Title: 3-Hydroxytetradecanoic acid

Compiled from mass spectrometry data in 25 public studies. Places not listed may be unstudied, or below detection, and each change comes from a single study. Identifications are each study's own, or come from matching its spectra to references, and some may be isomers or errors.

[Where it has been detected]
blood plasma (Homo sapiens): 8 studies
blood serum (Mus musculus): 4 studies
blood plasma (Mus musculus): 3 studies
cecal contents (Mus musculus): 2 studies
right ventricle (Rattus norvegicus): 2 studies
blood serum (Homo sapiens): 1 study
feces (Homo sapiens): 1 study
blood plasma (Mus musculus with Plasmodium chabaudi): 1 study
heart (Mus musculus): 1 study
stomach contents (Mus musculus): 1 study
proximal small intestine contents (Mus musculus): 1 study
mid small intestine contents (Mus musculus): 1 study
distal small intestine contents (Mus musculus): 1 study
colon contents (Mus musculus): 1 study
gastrocnemius muscle (Mus musculus): 1 study
blood plasma (Rattus norvegicus): 1 study
feces (microbial community with Homo sapiens): 1 study

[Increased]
ozone vs air exposure, both on normal drinking water — serum of adult male C57BL/6J mice — 2.6× (n=8)

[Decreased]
week 4 vs week 1 after diagnosis — stool of people with primary Clostridioides difficile infection — 2.7× (n=36)